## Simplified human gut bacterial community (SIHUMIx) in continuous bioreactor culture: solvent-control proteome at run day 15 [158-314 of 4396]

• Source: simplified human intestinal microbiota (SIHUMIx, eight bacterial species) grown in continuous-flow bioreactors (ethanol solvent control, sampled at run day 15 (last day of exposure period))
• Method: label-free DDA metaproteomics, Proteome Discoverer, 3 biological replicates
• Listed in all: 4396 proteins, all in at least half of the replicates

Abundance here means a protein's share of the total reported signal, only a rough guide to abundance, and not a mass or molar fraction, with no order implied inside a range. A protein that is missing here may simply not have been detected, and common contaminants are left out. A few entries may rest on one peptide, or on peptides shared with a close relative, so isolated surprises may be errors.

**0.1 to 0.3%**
• A0A6P1Z6F1 (Pyruvate, phosphate dikinase OS)
• A0A6P1Z8P6 (Pyruvate:ferredoxin (Flavodoxin) oxidoreductase OS)
• A0A6P1ZAG6 (Extracellular solute-binding protein OS)
• ANACAC_03618 (PTS system mannose-specific EIIAB component) from Anaerostipes caccae
• araA (L-arabinose isomerase)
• asd (Aspartate-semialdehyde dehydrogenase OS)
• BT_0273 (SusD homolog OS)
• BT_0277 (Coagulation factor 5/8 type, C-terminal OS)
• BT_0278 (Concanavalin A-like lectin/glucanase OS)
• BT_0284 (Putative peptidoglycan binding protein (LPXTG motif) OS)
• BT_0290 (Beta-galactosidase OS)
• BT_0557 (Carbamoyl-phosphate synthase (glutamine-hydrolyzing) OS)
• BT_0645 (OMP_b-brl domain-containing protein OS)
• BT_0701 (Putative ATPase/kinase OS)
• BT_0766 (Tetratricopeptide repeat protein)
• BT_0910 (Magnesium chelatase, subunit I OS)
• BT_0979 (Pectin lyase fold/virulence factor OS)
• BT_1312 (Serine protease OS)
• BT_1333 (Putative dihydropyrimidine dehydrogenase)
• BT_1375 (Aspartokinase OS)
• BT_1687 (Sodium pump decarboxylase, gamma subunit OS)
• BT_1805 (Electron transfer flavoprotein alpha-subunit OS)
• BT_1979 (Meso-diaminopimelate D-dehydrogenase OS)
• BT_2053 (Biopolymer transporter ExbD)
• BT_2059 (Protein TonB OS)
• BT_2145 (Vitamin B12-dependent ribonucleotide reductase OS)
• BT_2260 (Outer membrane protein Omp121 OS)
• BT_2415 (Aminotransferase OS)
• BT_2437 (DUF4136 domain-containing protein OS)
• BT_2736 (Ribosomal protein L10 OS)
• BT_2817 (Putative TonB-dependent receptor OS)
• BT_2836 (2-oxoglutarate synthase subunit korA OS)
• BT_2837 (2-oxoglutarate synthase subunit korB OS)
• BT_2977 (Peptidyl-prolyl cis-trans isomerase OS)
• BT_3240 (SusC homolog OS)
• BT_3677 (DUF2264 domain-containing protein)
• BT_3692 (Phosphate acetyltransferase OS)
• BT_3841 (FKBP-type peptidyl-prolyl cis-transisomerase (Trigger factor) OS)
• BT_3844 (DNA helicase OS)
• BT_3872 (Pseudouridine synthase OS)
• BT_3950 (Phosphoglucomutase/phosphomannomutase OS)
• BT_4041 (DUF349 domain-containing protein)
• BT_4045 (Aminoacyl-histidine dipeptidase OS)
• BT_4188 (Enoyl-[acyl-carrier-protein] reductase)
• BT_4297 (SusD homolog OS)
• BT_4298 (SusC homolog OS)
• BT_4304 (Glycoside transferase family 4 OS)
• BT_4305 (Putative alpha-amylase OS)
• BT_4310 (NADPH-dependent glutamate synthase small chain OS)
• BT_4403 (Putative anti-sigma factor OS)
• BT_4614 (DUF306 domain-containing protein)
• BT_4671 (SusC homolog OS)
• CLORAM_02527 (PTS sugar transporter subunit IIB OS) from Thomasclavelia ramosa
• ftsZ (Cell division protein FtsZ OS) from Thomasclavelia ramosa
• glyQS (Glycine--tRNA ligase OS)
• guaA2 (Putative GMP synthase [glutamine-hydrolyzing] 2)
• guaB (Inosine-5'-monophosphate dehydrogenase OS)
• ileS (Isoleucine--tRNA ligase)
• kbl (2-amino-3-ketobutyrate coenzyme A ligase OS)
• metG (Methionine--tRNA ligase)
• mgsA (Methylglyoxal synthase OS)
• nqrF (Na(+)-translocating NADH-quinone reductase subunit F OS)
• purH (Bifunctional purine biosynthesis protein PurH)
• rhaA (L-rhamnose isomerase)
• rplA (Large ribosomal subunit protein uL1)
• rplB (Large ribosomal subunit protein uL2)
• rplK (Large ribosomal subunit protein uL11)
• rplM (50S ribosomal protein L13 OS)
• rplO (Large ribosomal subunit protein uL15)
• rplP (Large ribosomal subunit protein uL16)
• rpsH (Small ribosomal subunit protein uS8)
• rpsI (Small ribosomal subunit protein uS9)
• rpsJ (Small ribosomal subunit protein uS10)
• rpsM (Small ribosomal subunit protein uS13)
• tuf (Elongation factor Tu OS) from Anaerostipes caccae
• tufB (Elongation factor Tu 2) from Escherichia coli

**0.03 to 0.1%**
• A0A6P1YXH4 (Methylenetetrahydrofolate reductase OS)
• A0A6P1YYM0 (Class II fructose-1,6-bisphosphate aldolase OS)
• A0A6P1Z394 (HPr family phosphocarrier protein OS)
• A0A6P1Z3P3 (Formate--tetrahydrofolate ligase OS)
• A0A6P1Z6X8 (Phosphoglycerate kinase OS)
• adk (Adenylate kinase)
• BT_0164 (Putative outer membrane protein, alpha-2-macroglobulin-like protein OS)
• BT_0274 (FAS1 domain-containing protein OS)
• BT_0276 (Concanavalin A-like lectin/glucanase OS)
• BT_0285 (Putative tolQ-type transport protein OS)
• BT_0368 (Alpha-L-arabinofuranosidase A OS)
• BT_0488 (2-dehydro-3-deoxygluconokinase OS)
• BT_0543 (Glutamine synthetase OS)
• BT_0631a (Winged helix-turn-helix domain-containing protein)
• BT_0646 (OMP_b-brl_2 domain-containing protein OS)
• BT_0789 (Malonyl CoA-acyl carrier protein transacylase OS)
• BT_0902 (DNA-binding protein)
• BT_1194 (Outer membrane protein, OmpA family OS)
• BT_1222 (6-phosphogluconate dehydrogenase, decarboxylating OS)
• BT_1440 (SusC homolog OS)
• BT_1615 (Aminoacyl-histidine dipeptidase OS)
• BT_1659 (Fructose-bisphosphate aldolase class I OS)
• BT_1789 (Aminopeptidase OS)
• BT_1804 (Electron transfer flavoprotein beta-subunit OS)
• BT_1809 (Conserved protein, with weak BamHI domain OS)
• BT_2072 (Aconitate hydratase A OS)
• BT_2091 (Methylmalonyl-CoA mutase OS)
• BT_2438 (OMP_b-brl domain-containing protein OS)
• BT_2841 (Pyruvate kinase OS)
• BT_2978 (Transcriptional regulator OS)
• BT_3147 (Fimbrillin family protein)
• BT_3193 (Putative coenzyme A transferase OS)
• BT_3222 (DUF4848 domain-containing protein)
• BT_3236 (DUF4302 domain-containing protein)
• BT_3237 (Substrate import-associated zinc metallohydrolase lipoprotein)
• BT_3332 (SusC homolog OS)
• BT_3339 (AcrA/AcrE family multidrug resistance protein OS)
• BT_3358 (3-oxoacyl-[acyl-carrier-protein] synthase 2 OS)
• BT_3470 (Putative dehydrogenase OS)
• BT_3551 (Putative zinc protease OS)
• BT_3561 (DUF5689 domain-containing protein OS)
• BT_3569 (SusC homolog OS)
• BT_3656 (Putative beta-xylosidase OS)
• BT_3708 (Alkaline phosphatase III OS)
• BT_3760 (Citrulline--aspartate ligase OS)
• BT_4112 (Putative Fibronectin OS)
• BT_4121 (SusC homolog OS)
• BT_4129 (Outer membrane assembly protein OS)
• BT_4164 (SusC homolog OS)
• BT_4299 (Putative cell surface protein OS)
• BT_4336 (Thioredoxin reductase OS)
• BT_4667 (Beta-galactosidase OS)
• CLORAM_01825 (Uncharacterized protein) from Thomasclavelia ramosa
• floA (Flotillin-like protein FloA)
• glgD (Glucose-1-phosphate adenylyltransferase, GlgD subunit OS) from Clostridium butyricum
• glsA (Glutaminase)
• gltX (Glutamate--tRNA ligase)
• gpmA1 (2,3-bisphosphoglycerate-dependent phosphoglycerate mutase 1)
• gpmI (2,3-bisphosphoglycerate-independent phosphoglycerate mutase)
• gyrA (DNA gyrase subunit A OS)
• kduI2 (4-deoxy-L-threo-5-hexosulose-uronate ketol-isomerase 2)
• leuA (2-isopropylmalate synthase OS)
• ompA (Outer membrane protein A) from Escherichia coli
• pheT (Phenylalanine--tRNA ligase beta subunit)
• pyrB (Aspartate carbamoyltransferase catalytic subunit)
• pyrE (Orotate phosphoribosyltransferase)
• pyrG (CTP synthase)
• queA (S-adenosylmethionine:tRNA ribosyltransferase-isomerase OS)
• rnr (Ribonuclease R OS)
• rplI (Large ribosomal subunit protein bL9)
• rplN (Large ribosomal subunit protein uL14)
• rplS (Large ribosomal subunit protein bL19)
• rplU (Large ribosomal subunit protein bL21)
• rplV (Large ribosomal subunit protein uL22)
• rpmE2 (Large ribosomal subunit protein bL31B)
• rpsE (Small ribosomal subunit protein uS5)
• susA (Neopullulanase SusA)
• tal (Probable transaldolase)
• topA (DNA topoisomerase 1 OS)
• tyrS (Tyrosine--tRNA ligase)
• zwf (Glucose-6-phosphate 1-dehydrogenase OS)